# Proteins in leaf petioles of Gamay grapevines (Vitis vinifera) infected with Grapevine red blotch virus (1 to 287 of 4018)

Petioles of mature leaves were collected from field-grown Gamay grapevines infected with Grapevine red blotch virus, a geminivirus that causes red blotch disease. Petioles from each plant were pooled and extracted with phenol before label-free shotgun proteomics. The vines also carried Grapevine rupestris stem pitting-associated virus.

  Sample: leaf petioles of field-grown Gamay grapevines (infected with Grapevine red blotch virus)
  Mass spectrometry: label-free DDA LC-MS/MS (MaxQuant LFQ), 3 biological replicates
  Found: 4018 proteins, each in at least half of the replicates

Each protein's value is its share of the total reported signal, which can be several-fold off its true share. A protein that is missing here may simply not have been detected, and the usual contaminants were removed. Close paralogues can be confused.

| symbol | name | amount (%) |
| --- | --- | --- |
| P93622 | Polyphenol oxidase | 2.4 |
| GASR | Abscisic stress-ripening protein 2 | 2.1 |
| VIT_17s0000g10430 | Glyceraldehyde-3-phosphate dehydrogenase | 1.9 |
| VITISV_027630 | 33 kDa subunit of oxygen evolving system of photosystem II | 1.7 |
| VIT_17s0000g02900 | ATP synthase subunit beta | 1.5 |
| psbP1 | 23 kDa subunit of oxygen evolving system of photosystem II | 1.3 |
| act1 | Uncharacterized protein | 1.1 |
| rbcL | Ribulose bisphosphate carboxylase large chain | 1.1 |
| VIT_03s0180g00070 | Cyclase-like protein 2 | 0.96 |
| VIT_08s0058g01230 | Non-specific lipid-transfer protein | 0.92 |
| VIT_08s0007g03830 | Fructose-bisphosphate aldolase | 0.89 |
| VIT_04s0044g00020 | Catalase | 0.83 |
| VIT_08s0007g03960 | phosphopyruvate hydratase | 0.78 |
| VIT_18s0001g14400 | Peptidyl-prolyl cis-trans isomerase | 0.75 |
| VIT_15s0021g01330 | Nucleoside diphosphate kinase | 0.66 |
| atpA | ATP synthase subunit alpha, chloroplastic | 0.65 |
| VIT_06s0004g03550 | L-ascorbate peroxidase | 0.64 |
| atpB | ATP synthase subunit beta, chloroplastic | 0.63 |
| VIT_18s0001g00760 | Plastocyanin | 0.6 |
| VIT_03s0063g02610 | RRM domain-containing protein | 0.57 |
| VIT_19s0085g00370 | Phosphoglycerate kinase | 0.57 |
| METK5 | S-adenosylmethionine synthase 5 | 0.56 |
| PR10.2 | Pathogenesis-related protein 10 | 0.56 |
| psbB | Photosystem II CP47 reaction center protein | 0.53 |
| VIT_06s0004g05180 | Ribulose bisphosphate carboxylase/oxygenase activase, chloroplastic | 0.5 |
| psbC | Photosystem II CP43 reaction center protein | 0.5 |
| VIT_18s0001g02510 | Protein disulfide-isomerase | 0.49 |
| VIT_08s0040g03200 | Large ribosomal subunit protein uL4 C-terminal domain-containing protein | 0.49 |
| VIT_13s0019g01430 | Heat shock cognate 70 kDa protein | 0.48 |
| VIT_19s0085g00380 | Phosphoglycerate kinase | 0.47 |
| SODCP | Superoxide dismutase [Cu-Zn], chloroplastic | 0.46 |
| GS1-1 | Glutamine synthetase cytosolic isozyme 1 | 0.45 |
| VIT_14s0066g00050 | Protein SIEVE ELEMENT OCCLUSION B | 0.45 |
| VIT_02s0025g04270 | Thaumatin-like protein | 0.43 |
| CSD1 | Superoxide dismutase | 0.43 |
| VIT_00s0904g00010 | 16 kDa subunit of oxygen evolving system of photosystem II | 0.41 |
| VIT_06s0004g03240 | Elongation factor 1-alpha | 0.41 |
| VIT_06s0004g08460 | CBS domain-containing protein | 0.4 |
| VIT_13s0064g01050 | ADP/ATP translocase | 0.4 |
| 40N03_140 | Putative 2-3 biphosphoglycerate independant phosphoglycerate mutase | 0.39 |
| VIT_17s0000g03690 | Ribulose bisphosphate carboxylase small chain | 0.38 |
| VITISV_043237 | Peptidase A1 domain-containing protein | 0.38 |
| VIT_10s0003g01000 | Malate dehydrogenase | 0.38 |
| VIT_03s0038g04670 | NmrA-like domain-containing protein | 0.37 |
| VITISV_038267 | protein disulfide-isomerase | 0.37 |
| VIT_01s0011g05180 | Bet v I/Major latex protein domain-containing protein | 0.36 |
| VIT_11s0016g01070 | Thiol protease aleurain-like | 0.36 |
| atp1 | ATP synthase subunit alpha | 0.35 |
| VIT_10s0116g01210 | Aspartic proteinase A1 | 0.35 |
| VIT_07s0005g03360 | Malate dehydrogenase | 0.34 |
| GV-ADH1 | Alcohol dehydrogenase | 0.33 |
| PIP1 | Putative aquaporin | 0.33 |
| VIT_06s0004g03890 | Histone H4 | 0.33 |
| VIT_02s0087g00400 | Pectin acetylesterase | 0.3 |
| VIT_16s0050g00080 | Remorin | 0.29 |
| Prx | Peroxiredoxin | 0.28 |
| VIT_03s0038g02760 | Vacuolar proton pump subunit B | 0.28 |
| VITISV_041523 | Triosephosphate isomerase, cytosolic | 0.28 |
| VIT_12s0028g00320 | Chlorophyll a-b binding protein, chloroplastic | 0.28 |
| VIT_10s0116g00560 | Tyrosinase copper-binding domain-containing protein | 0.28 |
| VIT_01s0011g01960 | Proteasome subunit alpha type | 0.27 |
| VIT_08s0007g02490 | thioredoxin-dependent peroxiredoxin | 0.26 |
| VIT_00s0304g00070 | PLAT domain-containing protein | 0.26 |
| VIT_01s0011g05190 | Bet v I/Major latex protein domain-containing protein | 0.26 |
| VIT_09s0002g02560 | 60S ribosomal protein L28-2 | 0.25 |
| VIT_14s0068g00680 | Glyceraldehyde-3-phosphate dehydrogenase | 0.25 |
| VIT_19s0090g01570 | 40S ribosomal protein S8 | 0.25 |
| VIT_04s0008g05010 | DUF642 domain-containing protein | 0.25 |
| VIT_05s0029g00330 | Adenosylhomocysteinase | 0.24 |
| VIT_13s0047g01160 | 60S ribosomal protein L13 | 0.24 |
| VIT_08s0056g01570 | 5-methyltetrahydropteroyltriglutamate--homocysteine S-methyltransferase | 0.24 |
| VIT_18s0001g09990 | Uncharacterized protein | 0.24 |
| VIT_14s0060g00690 | ADP-ribosylation factor 2 | 0.24 |
| VIT_06s0009g02410 | Elongation factor 1-beta 1 | 0.24 |
| VIT_14s0108g01650 | mitochondrial processing peptidase | 0.23 |
| VIT_17s0000g03310 | Stromal 70 kDa heat shock-related protein, chloroplastic | 0.23 |
| VITISV_009130 | Nodulin-related protein 1 | 0.23 |
| VIT_18s0001g05530 | Annexin | 0.22 |
| VITISV_010727 | Chlorophyll a-b binding protein, chloroplastic | 0.22 |
| VIT_11s0016g02870 | Complex III subunit II | 0.22 |
| VIT_17s0000g03620 | 20 kDa chaperonin, chloroplastic | 0.22 |
| VIT_12s0034g01140 | Basic blue protein | 0.22 |
| VITISV_038357 | Glycine cleavage system H protein | 0.21 |
| VIT_08s0007g00530 | Uncharacterized protein, chloroplastic | 0.21 |
| VIT_07s0031g01740 | ATP synthase 24 kDa subunit, mitochondrial | 0.21 |
| VIT_17s0053g00620 | Nascent polypeptide-associated complex subunit beta | 0.21 |
| VIT_06s0061g00270 | RuBisCO large subunit-binding protein subunit alpha, chloroplastic | 0.2 |
| VIT_17s0000g01540 | Translation elongation factor EF1B beta/delta subunit guanine nucleotide exchange domain-containing protein | 0.2 |
| VIT_14s0066g00060 | Protein SIEVE ELEMENT OCCLUSION B | 0.19 |
| VIT_12s0134g00060 | Uncharacterized protein | 0.19 |
| VIT_18s0001g12690 | NmrA-like domain-containing protein | 0.19 |
| VIT_03s0038g00670 | Fructose-bisphosphate aldolase | 0.19 |
| VIT_04s0044g00710 | UTP--glucose-1-phosphate uridylyltransferase | 0.19 |
| VIT_05s0020g03180 | Photosystem I reaction center subunit II, chloroplastic | 0.19 |
| VITISV_000603 | 40S ribosomal protein S7 | 0.19 |
| VIT_05s0020g00380 | Dihydrolipoyl dehydrogenase | 0.18 |
| VIT_01s0010g02460 | Glyceraldehyde-3-phosphate dehydrogenase | 0.18 |
| VIT_12s0059g02420 | Peroxidase | 0.18 |
| VIT_13s0019g03860 | ATP synthase subunit d, mitochondrial | 0.18 |
| VIT_11s0052g00290 | 60S ribosomal protein L7-4 | 0.18 |
| GSVIVT00031140001 | Small ribosomal subunit protein eS1y | 0.18 |
| VIT_06s0004g04300 | Histone H2B | 0.18 |
| Qor | NAD(P)H dehydrogenase (quinone) | 0.18 |
| VIT_02s0025g02140 | Luminal-binding protein 5 | 0.17 |
| VIT_09s0002g06760 | Phospholipase D | 0.17 |
| VIT_11s0016g01920 | RNA helicase | 0.17 |
| VIT_13s0019g00250 | Large ribosomal subunit protein uL23 N-terminal domain-containing protein | 0.17 |
| VIT_13s0074g00770 | HMA domain-containing protein | 0.17 |
| VIT_07s0129g00170 | Mitochondrial outer membrane protein porin 2 | 0.17 |
| VIT_01s0011g05370 | phosphoglucomutase (alpha-D-glucose-1,6-bisphosphate-dependent) | 0.17 |
| VIT_05s0077g00950 | ATP citrate synthase | 0.17 |
| VIT_07s0005g04920 | Photosystem I reaction center subunit IV B, chloroplastic | 0.16 |
| VIT_14s0066g00120 | Protein SIEVE ELEMENT OCCLUSION B | 0.16 |
| VIT_01s0011g02200 | Glutamine synthetase | 0.16 |
| VIT_16s0022g01460 | Small ribosomal subunit protein uS10 domain-containing protein | 0.16 |
| VIT_08s0058g00390 | 40S ribosomal protein S4 | 0.16 |
| VIT_14s0030g02180 | NAD-dependent epimerase/dehydratase domain-containing protein | 0.16 |
| VIT_08s0040g01870 | 60S ribosomal protein L12 | 0.16 |
| SOD | Superoxide dismutase | 0.16 |
| VIT_06s0004g00240 | RuBisCO large subunit-binding protein subunit beta, chloroplastic | 0.16 |
| VIT_09s0002g01460 | 30S ribosomal protein S3, chloroplastic | 0.15 |
| VIT_16s0022g01770 | phosphopyruvate hydratase | 0.15 |
| VIT_09s0002g05940 | GTP-binding nuclear protein | 0.15 |
| VITISV_009897 | 4-hydroxy-4-methyl-2-oxoglutarate aldolase | 0.15 |
| VIT_18s0001g11710 | 33 kDa subunit of oxygen evolving system of photosystem II | 0.15 |
| METK4 | S-adenosylmethionine synthase 4 | 0.15 |
| VIT_16s0022g01440 | transketolase | 0.15 |
| VITISV_042205 | Water stress and hypersensitive response domain-containing protein | 0.15 |
| VIT_14s0060g02360 | Histone H2A | 0.15 |
| VIT_18s0122g00960 | Glyceraldehyde-3-phosphate dehydrogenase | 0.15 |
| VIT_18s0001g06330 | 14-3-3-like protein | 0.15 |
| VITISV_041925 | Dienelactone hydrolase domain-containing protein | 0.15 |
| PPO | Polyphenol oxidase | 0.15 |
| VIT_09s0002g01040 | Subtilisin-like protease SBT1.4 | 0.15 |
| VIT_18s0001g02740 | Photosystem II 22 kDa protein, chloroplastic | 0.15 |
| VIT_11s0016g03210 | NADP-dependent malic enzyme | 0.14 |
| psbA | Photosystem II protein D1 | 0.14 |
| VITISV_001956 | KOW domain-containing protein | 0.14 |
| VITISV_023565 | Chlorophyll a-b binding protein, chloroplastic | 0.14 |
| VIT_10s0003g03180 | Phospho-N-acetylmuramoyl-pentapeptide-transferase-like | 0.14 |
| VIT_17s0000g08070 | Aldehyde dehydrogenase ALDH2B4_V2 | 0.14 |
| VIT_13s0019g04480 | Adenosine kinase | 0.14 |
| VITISV_039382 | Photosystem I reaction center subunit III | 0.14 |
| VIT_12s0057g00630 | Chlorophyll a-b binding protein, chloroplastic | 0.14 |
| VITISV_003816 | 60S acidic ribosomal protein P2B | 0.14 |
| VIT_00s0260g00060 | Peptidylprolyl isomerase | 0.14 |
| VIT_06s0004g06610 | Peptidyl-prolyl cis-trans isomerase | 0.14 |
| VIT_17s0000g09370 | Elongation factor Tu | 0.13 |
| VIT_08s0007g08370 | Small ribosomal subunit protein uS5 | 0.13 |
| VITISV_039858 | 60S ribosomal protein L3 | 0.13 |
| TIL | Temperature-induced lipocalin | 0.13 |
| psbD | Photosystem II D2 protein | 0.13 |
| VIT_11s0065g00320 | Proteasome subunit beta type | 0.13 |
| VIT_03s0097g00530 | Heat shock 70 kDa protein, mitochondrial | 0.12 |
| VIT_14s0066g01320 | Formate dehydrogenase, mitochondrial | 0.12 |
| VITISV_033255 | Cysteine synthase | 0.12 |
| VIT_14s0108g00460 | Uncharacterized protein | 0.12 |
| VIT_06s0004g00360 | Large ribosomal subunit protein uL4 C-terminal domain-containing protein | 0.12 |
| VIT_05s0051g00340 | Chaperonin CPN60-2, mitochondrial | 0.12 |
| VIT_04s0008g07110 | Peptidase A1 domain-containing protein | 0.12 |
| VIT_14s0030g01620 | 40S ribosomal protein S24 | 0.12 |
| VIT_15s0024g00040 | Chlorophyll a-b binding protein, chloroplastic | 0.12 |
| VIT_13s0064g00970 | ATP synthase subunit O, mitochondrial | 0.12 |
| VIT_01s0026g01640 | Band 7 domain-containing protein | 0.12 |
| VIT_06s0004g01750 | DNA damage-repair/toleration protein DRT100 | 0.12 |
| VIT_19s0015g01090 | Uncharacterized protein | 0.12 |
| VIT_14s0060g01930 | Large ribosomal subunit protein uL15/eL18 domain-containing protein | 0.12 |
| VIT_10s0003g02890 | Chlorophyll a-b binding protein, chloroplastic | 0.12 |
| VITISV_029979 | Cytosol aminopeptidase domain-containing protein | 0.12 |
| VIT_01s0026g01650 | Mitochondrial outer membrane protein porin of 36 kDa | 0.12 |
| VIT_19s0085g01030 | Metacaspase-5 | 0.12 |
| VIT_09s0002g01620 | Uncharacterized protein | 0.12 |
| VIT_12s0028g03380 | ADP/ATP translocase | 0.12 |
| VIT_09s0054g00890 | V-type proton ATPase catalytic subunit A | 0.12 |
| VIT_00s0211g00120 | Serine hydroxymethyltransferase | 0.12 |
| VIT_01s0011g04350 | Fructose-bisphosphate aldolase | 0.11 |
| ADH2 | Uncharacterized protein | 0.11 |
| petA | Cytochrome f | 0.11 |
| A5JPK7 | Monodehydroascorbate reductase | 0.11 |
| VIT_08s0007g07220 | Small ribosomal subunit protein uS7 domain-containing protein | 0.11 |
| VIT_05s0020g02480 | Glutamine synthetase | 0.11 |
| VIT_05s0020g01170 | TCTP domain-containing protein | 0.11 |
| VIT_10s0003g02650 | 60S ribosomal protein L32-1 | 0.11 |
| VIT_05s0029g00310 | Serine hydroxymethyltransferase | 0.11 |
| VIT_07s0031g01230 | Ribosomal protein eL8/eL30/eS12/Gadd45 domain-containing protein | 0.11 |
| VIT_17s0000g06980 | 40S ribosomal protein S19-3 | 0.11 |
| VIT_18s0001g02050 | Protein TolB | 0.11 |
| VIT_19s0027g00760 | Tr-type G domain-containing protein | 0.11 |
| VIT_11s0037g00080 | 40S ribosomal protein S12 | 0.11 |
| VIT_07s0191g00090 | 14-3-3 domain-containing protein | 0.11 |
| VIT_08s0007g07400 | Glutamate dehydrogenase | 0.11 |
| VIT_08s0007g06890 | 60S ribosomal protein L21-1 | 0.11 |
| VIT_02s0012g00100 | 60S ribosomal protein L37a | 0.11 |
| VITISV_012048 | Plastid lipid-associated protein/fibrillin conserved domain-containing protein | 0.11 |
| VIT_09s0002g00320 | Pectinesterase | 0.11 |
| VIT_08s0007g01670 | 60S ribosomal protein L35a-1 | 0.11 |
| VITISV_027093 | Uncharacterized protein | 0.11 |
| VIT_01s0146g00310 | Pyruvate dehydrogenase E1 component subunit beta | 0.11 |
| VIT_14s0108g00010 | Mitochondrial outer membrane protein porin of 34 kDa | 0.1 |
| VIT_16s0098g00850 | Caffeic acid 3-O-methyltransferase | 0.1 |
| VIT_15s0048g00670 | Small ribosomal subunit protein uS15 N-terminal domain-containing protein | 0.1 |
| VIT_08s0007g02580 | UBC core domain-containing protein | 0.1 |
| VIT_09s0002g00980 | Proteasome subunit alpha type | 0.1 |
| VIT_15s0046g03180 | Remorin | 0.1 |
| VIT_07s0005g03790 | Succinate--CoA ligase | 0.1 |
| VIT_17s0000g06670 | Eukaryotic translation initiation factor 5A | 0.1 |
| VIT_12s0034g01860 | Uncharacterized protein | 0.1 |
| VIT_10s0116g01540 | Aminomethyltransferase | 0.1 |
| VIT_01s0010g01130 | 6-phosphogluconate dehydrogenase, decarboxylating | 0.1 |
| VITISV_024563 | Sucrose synthase | 0.1 |
| F3H | Naringenin,2-oxoglutarate 3-dioxygenase | 0.1 |
| VIT_14s0066g01210 | Carbonic anhydrase | 0.1 |
| VIT_13s0073g00120 | 40S ribosomal protein S17 | 0.1 |
| VIT_18s0001g06370 | Thylakoid lumenal 29 kDa protein, chloroplastic | 0.1 |
| VIT_11s0016g00560 | Peroxiredoxin Q | 0.099 |
| VIT_08s0007g04170 | Pyruvate kinase | 0.099 |
| CYN | Cyanate hydratase | 0.099 |
| VIT_15s0046g01760 | Reticulon-like protein | 0.099 |
| VIT_16s0100g01280 | Cytochrome b5 heme-binding domain-containing protein | 0.099 |
| adk | Uncharacterized protein | 0.098 |
| VIT_13s0067g00550 | Clathrin light chain | 0.098 |
| VIT_14s0060g02150 | Protein RALF-like 33 | 0.098 |
| VIT_01s0010g02900 | Proteasome subunit beta type | 0.098 |
| VIT_07s0151g00090 | Enoyl reductase (ER) domain-containing protein | 0.098 |
| VIT_03s0180g00130 | D-3-phosphoglycerate dehydrogenase | 0.097 |
| VITISV_015673 | Glutamine synthetase | 0.097 |
| VITISV_037683 | Xyloglucan endotransglucosylase/hydrolase | 0.097 |
| GSVIVT00023967001 | Peroxidase 4 | 0.096 |
| cpn21 | Chloroplast chaperonin 21 | 0.096 |
| VIT_03s0038g01780 | Triosephosphate isomerase, chloroplastic | 0.095 |
| VIT_16s0022g00670 | Beta-fructofuranosidase | 0.095 |
| VITISV_011749 | 60S ribosomal protein L17-2 | 0.095 |
| VIT_19s0090g00460 | aconitate hydratase | 0.095 |
| VIT_17s0000g05680 | Band 7 domain-containing protein | 0.094 |
| VIT_15s0048g02970 | Uncharacterized protein | 0.093 |
| VITISV_003812 | 60S acidic ribosomal protein P0 | 0.093 |
| VITISV_010073 | 60S acidic ribosomal protein P3 | 0.092 |
| VIT_02s0025g03190 | Uncharacterized protein | 0.092 |
| VITISV_007037 | 40S ribosomal protein S15a | 0.091 |
| VIT_18s0001g03570 | Thaumatin-like protein | 0.091 |
| VIT_07s0141g00710 | 40S ribosomal protein S15 | 0.09 |
| VIT_16s0050g00850 | C2 domain-containing protein | 0.089 |
| VIT_17s0000g07300 | ATP synthase subunit gamma | 0.089 |
| VIT_06s0004g05230 | NAD(P)-binding domain-containing protein | 0.089 |
| VIT_10s0116g01480 | dihydrolipoyllysine-residue succinyltransferase | 0.088 |
| VIT_19s0027g00200 | Photosystem II 10 kDa polypeptide, chloroplastic | 0.087 |
| PIP2-1 | Aquaporin | 0.086 |
| VIT_14s0066g00960 | Glutaredoxin | 0.086 |
| VIT_06s0009g02020 | Tubulin beta chain | 0.083 |
| VIT_13s0064g01390 | 60S ribosomal protein L6 | 0.083 |
| VIT_14s0060g00230 | Pectin acetylesterase | 0.083 |
| hsp101 | Chaperone protein ClpB1 | 0.082 |
| VIT_11s0016g03720 | Aspartate aminotransferase | 0.082 |
| VIT_16s0039g01860 | RRM domain-containing protein | 0.081 |
| VIT_18s0001g08250 | Tubulin alpha chain | 0.081 |
| VITISV_007438 | Proteasome subunit alpha type | 0.081 |
| VIT_00s0225g00020 | Large ribosomal subunit protein uL15/eL18 domain-containing protein | 0.08 |
| VIT_11s0016g04970 | NADH-cytochrome b5 reductase | 0.08 |
| VIT_01s0011g01730 | Protein phloem 2-like A9 | 0.08 |
| VIT_04s0008g06220 | Small ribosomal subunit protein uS17 N-terminal domain-containing protein | 0.08 |
| VIT_03s0017g01350 | 40S ribosomal protein S6 | 0.08 |
| VIT_10s0003g01240 | 14-3-3 domain-containing protein | 0.079 |
| VIT_15s0046g03520 | Phosphomannomutase | 0.079 |
| VIT_03s0038g04270 | STI1/HOP DP domain-containing protein | 0.079 |
| VIT_00s0769g00010 | Peptidylprolyl isomerase | 0.079 |
| VIT_06s0004g03190 | Proteasome subunit beta | 0.079 |
| VIT_06s0004g04060 | Glutelin type-D 1 | 0.078 |
| VIT_17s0000g07330 | RRM domain-containing protein | 0.078 |
| VITISV_008818 | protein-disulfide reductase | 0.078 |
| VIT_05s0094g00870 | Large ribosomal subunit protein uL18 C-terminal eukaryotes domain-containing protein | 0.078 |
| VIT_16s0050g01510 | Protein SGT1-like B | 0.078 |
| VIT_06s0004g01910 | Uncharacterized protein | 0.078 |
| CHI2/CHI1 | Chalcone--flavanone isomerase 2 | 0.078 |
| CysP | Cysteine protease RD19A | 0.077 |
| VIT_03s0038g04040 | N-acyl-aliphatic-L-amino acid amidohydrolase | 0.076 |
| VIT_13s0019g03350 | Sedoheptulose-1,7-bisphosphatase, chloroplastic | 0.075 |
| VIT_18s0001g12730 | Gamma carbonic anhydrase 1, mitochondrial | 0.075 |
| VIT_06s0004g07150 | 40S ribosomal protein S4 | 0.075 |
| VITISV_030542 | 60S ribosomal protein L7a | 0.075 |
| VIT_02s0109g00080 | Phosphoribulokinase | 0.075 |
| VITISV_005691 | Prohibitin | 0.075 |
| VIT_18s0001g05180 | Fibronectin type III-like domain-containing protein | 0.074 |
| VIT_13s0019g02690 | Bifunctional inhibitor/plant lipid transfer protein/seed storage helical domain-containing protein | 0.074 |
| VIT_05s0062g01160 | Pectinesterase | 0.074 |
| VIT_13s0067g03810 | Cytochrome c oxidase subunit 6b-1 | 0.073 |
| VIT_12s0028g01600 | AAA+ ATPase domain-containing protein | 0.073 |
| PIP2 | Aquaporin PIP22 | 0.072 |

Polyphenol oxidase and an abscisic stress-ripening protein rank highest, and RuBisCO is far less prominent than in leaf blades. A sieve element occlusion protein points to phloem, which is rich in petioles. Antioxidant enzymes such as catalase, ascorbate peroxidase and superoxide dismutase rank highly, as do defence proteins such as PR-10 and thaumatin-like protein.